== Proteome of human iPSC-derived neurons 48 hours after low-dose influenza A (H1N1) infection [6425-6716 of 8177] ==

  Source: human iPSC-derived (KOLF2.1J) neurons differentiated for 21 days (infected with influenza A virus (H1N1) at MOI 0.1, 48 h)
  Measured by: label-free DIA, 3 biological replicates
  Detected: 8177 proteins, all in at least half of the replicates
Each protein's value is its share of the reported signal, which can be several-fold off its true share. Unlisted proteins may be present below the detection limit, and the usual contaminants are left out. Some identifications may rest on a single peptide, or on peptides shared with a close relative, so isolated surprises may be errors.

6425. PTPDC1 – Protein tyrosine phosphatase domain-containing protein 1	4.1 ppm
6426. BRMS1L – Breast cancer metastasis-suppressor 1-like protein	4 ppm, seen in 2 of 3
6427. KCNN3 – Small conductance calcium-activated potassium channel protein 3	4 ppm
6428. RBCK1 – RanBP-type and C3HC4-type zinc finger-containing protein 1	4 ppm
6429. BNIP3L – BCL2/adenovirus E1B 19 kDa protein-interacting protein 3-like	4 ppm
6430. TBC1D20 – TBC1 domain family member 20	4 ppm
6431. MMP24 – Matrix metalloproteinase-24	4 ppm
6432. MRFAP1 – MORF4 family-associated protein 1	4 ppm
6433. TGS1 – Trimethylguanosine synthase	4 ppm
6434. TBC1D1 – TBC1 domain family member 1	4 ppm
6435. ING4/ING5 – Inhibitor of growth protein 4	4 ppm
6436. SHMT1 – Serine hydroxymethyltransferase, cytosolic	4 ppm
6437. SOWAHC – Ankyrin repeat domain-containing protein SOWAHC	4 ppm
6438. MYO16 – Unconventional myosin-XVI	4 ppm
6439. BRWD3 – Bromodomain and WD repeat-containing protein 3	4 ppm
6440. MMGT1 – ER membrane protein complex subunit 5	4 ppm
6441. SNUPN – Snurportin-1	4 ppm
6442. ALKBH6 – Probable RNA/DNA demethylase ALKBH6	4 ppm
6443. HYCC1 – Hyccin	4 ppm
6444. NLRX1 – NLR family member X1	4 ppm
6445. RRP15 – RRP15-like protein	4 ppm, seen in 2 of 3
6446. DHFR – Dihydrofolate reductase	4 ppm
6447. MTRF1L – Peptide chain release factor 1-like, mitochondrial	4 ppm
6448. PBXIP1 – Pre-B-cell leukemia transcription factor-interacting protein 1	4 ppm
6449. MTERF4 – Transcription termination factor 4, mitochondrial	4 ppm
6450. TDRD3 – Tudor domain-containing protein 3	4 ppm
6451. NWD2 – NACHT and WD repeat domain-containing protein 2	4 ppm
6452. PDZD4 – PDZ domain-containing protein 4	4 ppm
6453. EFCAB7 – EF-hand calcium-binding domain-containing protein 7	4 ppm
6454. ZFYVE26 – Zinc finger FYVE domain-containing protein 26	4 ppm
6455. KMT2D – Histone-lysine N-methyltransferase 2D	4 ppm
6456. AKAP6 – A-kinase anchor protein 6	4 ppm
6457. USP3 – Ubiquitin carboxyl-terminal hydrolase 3	4 ppm
6458. TNK2 – Activated CDC42 kinase 1	4 ppm
6459. PKN2 – Serine/threonine-protein kinase N2	4 ppm
6460. TMEM130 – Transmembrane protein 130	4 ppm, seen in 2 of 3
6461. SYK – Tyrosine-protein kinase SYK	4 ppm
6462. TMCC2 – Transmembrane and coiled-coil domains protein 2	4 ppm
6463. ZDHHC9 – Palmitoyltransferase ZDHHC9	4 ppm
6464. RAD17 – Cell cycle checkpoint protein RAD17	4 ppm
6465. DDX28 – Probable ATP-dependent RNA helicase DDX28	4 ppm
6466. POLI – DNA polymerase iota	4 ppm
6467. INHBE – Inhibin beta E chain	4 ppm
6468. THSD7B – Thrombospondin type-1 domain-containing protein 7B	4 ppm
6469. MYH11 – Myosin-11	4 ppm
6470. CHST10 – Carbohydrate sulfotransferase 10	4 ppm
6471. PTPRK/PTPRM – Receptor-type tyrosine-protein phosphatase kappa	4 ppm
6472. LETM2 – LETM1 domain-containing protein LETM2, mitochondrial	3.9 ppm
6473. DCUN1D4 – DCN1-like protein 4	3.9 ppm
6474. TP53BP2 – Apoptosis-stimulating of p53 protein 2	3.9 ppm
6475. SALL2/SALL3/SALL1 – Sal-like protein 2	3.9 ppm
6476. TRIM9 – E3 ubiquitin-protein ligase TRIM9	3.9 ppm
6477. SETD1A – Histone-lysine N-methyltransferase SETD1A	3.9 ppm
6478. EPHA2 – Ephrin type-A receptor 2	3.9 ppm
6479. TRPC4AP – Short transient receptor potential channel 4-associated protein	3.9 ppm
6480. SPRED3 – Sprouty-related, EVH1 domain-containing protein 3	3.9 ppm
6481. NOL7 – U3 small nucleolar RNA-associated protein NOL7	3.9 ppm, seen in 2 of 3
6482. HOMEZ – Homeobox and leucine zipper protein Homez	3.9 ppm
6483. SMIM11 – Small integral membrane protein 11	3.9 ppm
6484. PTMA – Prothymosin alpha	3.9 ppm, seen in 2 of 3
6485. TSC22D3 – TSC22 domain family protein 3	3.9 ppm, seen in 2 of 3
6486. DCAF16 – DDB1- and CUL4-associated factor 16	3.9 ppm
6487. MAD2L1BP – MAD2L1-binding protein	3.9 ppm
6488. EMC10 – ER membrane protein complex subunit 10	3.9 ppm
6489. TM2D1 – TM2 domain-containing protein 1	3.9 ppm
6490. TBC1D8 – TBC1 domain family member 8	3.9 ppm
6491. FAM13C – Protein FAM13C	3.9 ppm
6492. DACH2 – Dachshund homolog 2	3.9 ppm
6493. L3MBTL3 – Lethal(3)malignant brain tumor-like protein 3	3.9 ppm
6494. MTFMT – Methionyl-tRNA formyltransferase, mitochondrial	3.9 ppm
6495. BTBD1/BTBD2 – BTB/POZ domain-containing protein 1	3.9 ppm
6496. ZNFX1 – NFX1-type zinc finger-containing protein 1	3.9 ppm
6497. GSE1 – Genetic suppressor element 1	3.9 ppm
6498. GNPTAB – N-acetylglucosamine-1-phosphotransferase subunits alpha/beta	3.9 ppm
6499. LENG8 – Leukocyte receptor cluster member 8	3.9 ppm
6500. STAT5A – Signal transducer and activator of transcription 5A	3.9 ppm
6501. MTM1 – Myotubularin	3.9 ppm
6502. WHR1 – Winged helix repair factor 1	3.9 ppm
6503. BTBD9 – BTB/POZ domain-containing protein 9	3.9 ppm
6504. CHPF2 – Chondroitin sulfate glucuronyltransferase	3.9 ppm
6505. SLC26A6 – Solute carrier family 26 member 6	3.9 ppm
6506. RNFT2 – E3 ubiquitin-protein ligase RNFT2	3.9 ppm
6507. FIGNL2 – Fidgetin-like protein 2	3.9 ppm
6508. CDK13 – Cyclin-dependent kinase 13	3.8 ppm
6509. NFKBIE – NF-kappa-B inhibitor epsilon	3.8 ppm, seen in 2 of 3
6510. TNIP1 – TNFAIP3-interacting protein 1	3.8 ppm, seen in 2 of 3
6511. MGME1 – Mitochondrial genome maintenance exonuclease 1	3.8 ppm
6512. DUSP22 – Dual specificity protein phosphatase 22	3.8 ppm
6513. SLC4A3 – Anion exchange protein 3	3.8 ppm
6514. MICU2 – Calcium uptake protein 2, mitochondrial	3.8 ppm
6515. NVL – Nuclear valosin-containing protein-like	3.8 ppm
6516. ZCCHC8 – Zinc finger CCHC domain-containing protein 8	3.8 ppm
6517. RPF1 – Ribosome production factor 1	3.8 ppm
6518. SUPT20H – Transcription factor SPT20 homolog	3.8 ppm
6519. CRTC3 – CREB-regulated transcription coactivator 3	3.8 ppm
6520. RCCD1 – RCC1 domain-containing protein 1	3.8 ppm
6521. CRIPT – Cysteine-rich PDZ-binding protein	3.8 ppm, seen in 2 of 3
6522. MIGA2 – Mitoguardin 2	3.8 ppm
6523. STOM – Stomatin	3.8 ppm
6524. PLEKHF1 – Pleckstrin homology domain-containing family F member 1	3.8 ppm
6525. GMPR – GMP reductase 1	3.8 ppm
6526. WDR89 – WD repeat-containing protein 89	3.8 ppm
6527. DLGAP3 – Disks large-associated protein 3	3.8 ppm
6528. NKTR – NK-tumor recognition protein	3.8 ppm
6529. ADI1 – Acireductone dioxygenase	3.8 ppm
6530. DENND6B – Protein DENND6B	3.8 ppm
6531. CDKN1B – Cyclin-dependent kinase inhibitor 1B	3.8 ppm
6532. GPAM – Glycerol-3-phosphate acyltransferase 1, mitochondrial	3.8 ppm
6533. PTPRN – Receptor-type tyrosine-protein phosphatase-like N	3.8 ppm
6534. RAB6D/RAB6C – Ras-related protein Rab-6D	3.8 ppm, seen in 2 of 3
6535. PDLIM5 – PDZ and LIM domain protein 5	3.8 ppm
6536. PHOSPHO2 – Pyridoxal phosphate phosphatase PHOSPHO2	3.8 ppm
6537. HOOK1 – Protein Hook homolog 1	3.8 ppm
6538. PARP16 – Protein mono-ADP-ribosyltransferase PARP16	3.8 ppm
6539. RAB11FIP5 – Rab11 family-interacting protein 5	3.8 ppm
6540. SLC36A4 – Neutral amino acid uniporter 4	3.8 ppm
6541. NLGN1 – Neuroligin-1	3.8 ppm
6542. MEF2A/MEF2D/MEF2C – Myocyte-specific enhancer factor 2A	3.8 ppm
6543. ADPRM – Manganese-dependent ADP-ribose/CDP-alcohol diphosphatase	3.8 ppm
6544. MGMT – Methylated-DNA--protein-cysteine methyltransferase	3.8 ppm
6545. FBXO9 – F-box only protein 9	3.8 ppm
6546. ABCA5 – Cholesterol transporter ABCA5	3.8 ppm
6547. STX10 – Syntaxin-10	3.8 ppm, seen in 2 of 3
6548. CCDC120 – Coiled-coil domain-containing protein 120	3.8 ppm
6549. CLK3 – Dual specificity protein kinase CLK3	3.8 ppm
6550. SHANK3 – SH3 and multiple ankyrin repeat domains protein 3	3.8 ppm
6551. YPEL5 – Protein yippee-like 5	3.8 ppm
6552. KLHL25 – Kelch-like protein 25	3.7 ppm
6553. VAMP4 – Vesicle-associated membrane protein 4	3.7 ppm
6554. NDST1 – Bifunctional heparan sulfate N-deacetylase/N-sulfotransferase 1	3.7 ppm
6555. PPP4R3B – Serine/threonine-protein phosphatase 4 regulatory subunit 3B	3.7 ppm
6556. AFTPH – Aftiphilin	3.7 ppm
6557. BACC1 – BPTF-associated chromatin complex component 1	3.7 ppm, seen in 2 of 3
6558. PSME3IP1 – PSME3-interacting protein	3.7 ppm
6559. GATC – Glutamyl-tRNA(Gln) amidotransferase subunit C, mitochondrial	3.7 ppm
6560. NOP53 – Ribosome biogenesis protein NOP53	3.7 ppm
6561. DENND11 – DENN domain-containing protein 11	3.7 ppm
6562. ADAM19 – Disintegrin and metalloproteinase domain-containing protein 19	3.7 ppm
6563. ACTR5 – Actin-related protein 5	3.7 ppm
6564. TAF6 – Transcription initiation factor TFIID subunit 6	3.7 ppm
6565. ARAF – Serine/threonine-protein kinase A-Raf	3.7 ppm
6566. MTUS2 – Microtubule-associated tumor suppressor candidate 2	3.7 ppm
6567. SLC24A3 – Sodium/potassium/calcium exchanger 3	3.7 ppm, seen in 2 of 3
6568. METTL2A/METTL2B – tRNA N(3)-cytidine methyltransferase METTL2A	3.7 ppm
6569. IKBIP – Inhibitor of nuclear factor kappa-B kinase-interacting protein	3.7 ppm, seen in 2 of 3
6570. SLFN5 – Schlafen family member 5	3.7 ppm
6571. ELAC1 – Zinc phosphodiesterase ELAC protein 1	3.7 ppm
6572. HLTF – Helicase-like transcription factor	3.7 ppm
6573. NOM1 – Nucleolar MIF4G domain-containing protein 1	3.7 ppm
6574. YOD1 – Ubiquitin thioesterase OTU1	3.7 ppm
6575. FBLIM1 – Filamin-binding LIM protein 1	3.7 ppm
6576. CARMIL1 – F-actin-uncapping protein LRRC16A	3.7 ppm
6577. RTN4R – Reticulon-4 receptor	3.7 ppm
6578. HCN1 – Potassium/sodium hyperpolarization-activated cyclic nucleotide-gated channel 1	3.7 ppm
6579. EFNA5 – Ephrin-A5	3.7 ppm
6580. VPS54 – Vacuolar protein sorting-associated protein 54	3.7 ppm
6581. SLC25A42 – Mitochondrial coenzyme A transporter SLC25A42	3.7 ppm
6582. PLEKHB2 – Pleckstrin homology domain-containing family B member 2	3.7 ppm, seen in 2 of 3
6583. RGS6 – Regulator of G-protein signaling 6	3.7 ppm
6584. PSEN1 – Presenilin-1	3.7 ppm
6585. BEND5 – BEN domain-containing protein 5	3.7 ppm
6586. HGH1 – Protein HGH1 homolog	3.7 ppm
6587. KNDC1 – Kinase non-catalytic C-lobe domain-containing protein 1	3.7 ppm
6588. PRSS35 – Inactive serine protease 35	3.7 ppm
6589. EBF2 – Transcription factor COE2	3.7 ppm
6590. S100A10 – Protein S100-A10	3.7 ppm, seen in 2 of 3
6591. DET1 – DET1 homolog	3.7 ppm
6592. CCNE1 – G1/S-specific cyclin-E1	3.7 ppm
6593. ITFG2 – KICSTOR complex protein ITFG2	3.7 ppm
6594. ZWILCH – Protein zwilch homolog	3.7 ppm
6595. CIZ1 – Cip1-interacting zinc finger protein	3.6 ppm
6596. TIMM8A – Mitochondrial import inner membrane translocase subunit Tim8 A	3.6 ppm
6597. MAGEE1 – Melanoma-associated antigen E1	3.6 ppm
6598. DGKI – Diacylglycerol kinase iota	3.6 ppm
6599. HOMER2 – Homer protein homolog 2	3.6 ppm
6600. NLGN4Y – Neuroligin-4, Y-linked	3.6 ppm
6601. PKP4 – Plakophilin-4	3.6 ppm
6602. SIM1 – Single-minded homolog 1	3.6 ppm
6603. MFSD5 – Molybdate-anion transporter	3.6 ppm
6604. FBXL17 – F-box/LRR-repeat protein 17	3.6 ppm
6605. MINAR1 – Major intrinsically disordered Notch2-binding receptor 1	3.6 ppm
6606. RNF213 – E3 ubiquitin-protein ligase RNF213	3.6 ppm
6607. PTPN13 – Tyrosine-protein phosphatase non-receptor type 13	3.6 ppm
6608. RTKN – Rhotekin	3.6 ppm
6609. TCEAL3 – Transcription elongation factor A protein-like 3	3.6 ppm
6610. MTHFS – 5-formyltetrahydrofolate cyclo-ligase	3.6 ppm
6611. GAL3ST3 – Galactose-3-O-sulfotransferase 3	3.6 ppm
6612. IRF3 – Interferon regulatory factor 3	3.6 ppm, seen in 2 of 3
6613. YEATS2 – YEATS domain-containing protein 2	3.6 ppm
6614. PCDHB11 – Protocadherin beta-11	3.6 ppm, seen in 2 of 3
6615. MSL3/MSL3B – MSL complex subunit 3	3.6 ppm
6616. PAQR4 – Progestin and adipoQ receptor family member 4	3.6 ppm
6617. TCN2 – Transcobalamin-2	3.6 ppm
6618. DOCK1 – Dedicator of cytokinesis protein 1	3.6 ppm
6619. ORMDL1 – ORM1-like protein 1	3.6 ppm
6620. USP27X – Ubiquitin carboxyl-terminal hydrolase 27	3.6 ppm
6621. TULP4 – Tubby-related protein 4	3.6 ppm
6622. BCLAF3 – BCLAF1 and THRAP3 family member 3	3.6 ppm
6623. SQSTM1 – Sequestosome-1	3.6 ppm
6624. EPG5 – Ectopic P granules protein 5 homolog	3.6 ppm
6625. COMMD6 – COMM domain-containing protein 6	3.6 ppm
6626. GGA2 – ADP-ribosylation factor-binding protein GGA2	3.6 ppm
6627. ADGRA1 – Adhesion G protein-coupled receptor A1	3.6 ppm
6628. TMEM47 – Transmembrane protein 47	3.6 ppm
6629. TRIT1 – tRNA dimethylallyltransferase	3.6 ppm
6630. TK1 – Thymidine kinase, cytosolic	3.6 ppm
6631. CYP46A1 – Cholesterol 24-hydroxylase	3.6 ppm
6632. GMEB2/GMEB1 – Glucocorticoid modulatory element-binding protein 2	3.6 ppm
6633. OBI1 – ORC ubiquitin ligase 1	3.6 ppm
6634. BRD8 – Bromodomain-containing protein 8	3.6 ppm
6635. UBAP1 – Ubiquitin-associated protein 1	3.6 ppm
6636. MID1 – E3 ubiquitin-protein ligase Midline-1	3.6 ppm
6637. LIX1L – LIX1-like protein	3.6 ppm
6638. LMBRD1 – Lysosomal cobalamin transport escort protein LMBD1	3.6 ppm
6639. CDK19/CDK8 – Cyclin-dependent kinase 19	3.5 ppm
6640. CARD8 – Caspase recruitment domain-containing protein 8	3.5 ppm
6641. ABCB6 – ATP-binding cassette sub-family B member 6	3.5 ppm
6642. NUAK1 – NUAK family SNF1-like kinase 1	3.5 ppm
6643. LARP1B – La-related protein 1B	3.5 ppm
6644. ORMDL2 – ORM1-like protein 2	3.5 ppm
6645. TTC4 – Tetratricopeptide repeat protein 4	3.5 ppm
6646. GPX3 – Glutathione peroxidase 3	3.5 ppm
6647. POGK – Pogo transposable element with KRAB domain	3.5 ppm
6648. TMEM248 – Transmembrane protein 248	3.5 ppm
6649. TASOR – Protein TASOR	3.5 ppm
6650. CPEB3 – Cytoplasmic polyadenylation element-binding protein 3	3.5 ppm
6651. IFFO2/IFFO1 – Intermediate filament family orphan 2	3.5 ppm
6652. CST3 – Cystatin-C	3.5 ppm
6653. EFNB1 – Ephrin-B1	3.5 ppm
6654. CIC – Protein capicua homolog	3.5 ppm
6655. NXT1/NXT2 – NTF2-related export protein 1	3.5 ppm, seen in 2 of 3
6656. PPP1R12B – Protein phosphatase 1 regulatory subunit 12B	3.5 ppm
6657. FAM131B – Protein FAM131B	3.5 ppm
6658. CHPF – Chondroitin sulfate synthase 2	3.5 ppm
6659. IQSEC2 – IQ motif and SEC7 domain-containing protein 2	3.5 ppm
6660. C9orf78 – Splicing factor C9orf78	3.5 ppm
6661. OGFOD3 – 2-oxoglutarate and iron-dependent oxygenase domain-containing protein 3	3.4 ppm
6662. MCF2L2 – Probable guanine nucleotide exchange factor MCF2L2	3.4 ppm
6663. FANCD2 – Fanconi anemia group D2 protein	3.4 ppm
6664. EDRF1 – Erythroid differentiation-related factor 1	3.4 ppm
6665. ESF1 – ESF1 homolog	3.4 ppm
6666. WDR74 – WD repeat-containing protein 74	3.4 ppm
6667. ERBIN – Erbin	3.4 ppm
6668. LRRTM1 – Leucine-rich repeat transmembrane neuronal protein 1	3.4 ppm
6669. LAMA1 – Laminin subunit alpha-1	3.4 ppm
6670. DENND4A – C-myc promoter-binding protein	3.4 ppm
6671. ENTPD5 – Nucleoside diphosphate phosphatase ENTPD5	3.4 ppm
6672. CXorf38 – Uncharacterized protein CXorf38	3.4 ppm, seen in 2 of 3
6673. MIF4GD – MIF4G domain-containing protein	3.4 ppm
6674. SOX11 – Transcription factor SOX-11	3.4 ppm
6675. EDEM2 – ER degradation-enhancing alpha-mannosidase-like protein 2	3.4 ppm, seen in 2 of 3
6676. CYB561D2 – Transmembrane reductase CYB561D2	3.4 ppm
6677. TMEM178A – Transmembrane protein 178A	3.4 ppm
6678. ADCY1 – Adenylate cyclase type 1	3.4 ppm
6679. FAM118A – Protein FAM118A	3.4 ppm
6680. KNTC1 – Kinetochore-associated protein 1	3.4 ppm
6681. FASTKD3 – FAST kinase domain-containing protein 3, mitochondrial	3.4 ppm
6682. PNISR – Arginine/serine-rich protein PNISR	3.4 ppm
6683. PCGF2 – Polycomb group RING finger protein 2	3.4 ppm
6684. ST3GAL1 – CMP-N-acetylneuraminate-beta-galactosamide-alpha-2,3-sialyltransferase 1	3.4 ppm
6685. PCDHA4 – Protocadherin alpha-4	3.4 ppm
6686. WBP4 – WW domain-binding protein 4	3.4 ppm
6687. TMEM131 – Transmembrane protein 131	3.4 ppm
6688. ARL14EP – ARL14 effector protein	3.4 ppm
6689. USP20 – Ubiquitin carboxyl-terminal hydrolase 20	3.4 ppm
6690. CASD1 – N-acetylneuraminate (7)9-O-acetyltransferase	3.4 ppm
6691. RIN2 – Ras and Rab interactor 2	3.4 ppm
6692. SLC29A2 – Equilibrative nucleoside transporter 2	3.4 ppm
6693. ELP5 – Elongator complex protein 5	3.4 ppm
6694. KCND1 – A-type voltage-gated potassium channel KCND1	3.4 ppm
6695. RNF139 – E3 ubiquitin-protein ligase RNF139	3.4 ppm
6696. PAXX – Protein PAXX	3.4 ppm
6697. KNOP1 – Lysine-rich nucleolar protein 1	3.4 ppm
6698. SELENOS – Selenoprotein S	3.4 ppm
6699. TMUB1 – Transmembrane and ubiquitin-like domain-containing protein 1	3.4 ppm, seen in 2 of 3
6700. IMPACT – Protein IMPACT	3.4 ppm
6701. CNOT8 – CCR4-NOT transcription complex subunit 8	3.3 ppm
6702. IMMP2L – Mitochondrial inner membrane protease subunit 2	3.3 ppm
6703. PIGW – Glucosaminyl-phosphatidylinositol-acyltransferase PIGW	3.3 ppm
6704. ANKRD16 – Ankyrin repeat domain-containing protein 16	3.3 ppm
6705. PRMT9 – Protein arginine N-methyltransferase 9	3.3 ppm
6706. N4BP2 – NEDD4-binding protein 2	3.3 ppm
6707. ABCA2 – ATP-binding cassette sub-family A member 2	3.3 ppm
6708. IFT56 – Intraflagellar transport protein 56	3.3 ppm
6709. GARRE1 – Granule associated Rac and RHOG effector protein 1	3.3 ppm
6710. RAB34 – Ras-related protein Rab-34	3.3 ppm
6711. RUSC1 – AP-4 complex accessory subunit RUSC1	3.3 ppm
6712. IQCB1 – IQ calmodulin-binding motif-containing protein 1	3.3 ppm
6713. KRI1 – Protein KRI1 homolog	3.3 ppm
6714. PRR12 – Proline-rich protein 12	3.3 ppm
6715. FGFR1/FGFR3/FGFR4/… – Fibroblast growth factor receptor 1	3.3 ppm
6716. TOR3A – Torsin-3A	3.3 ppm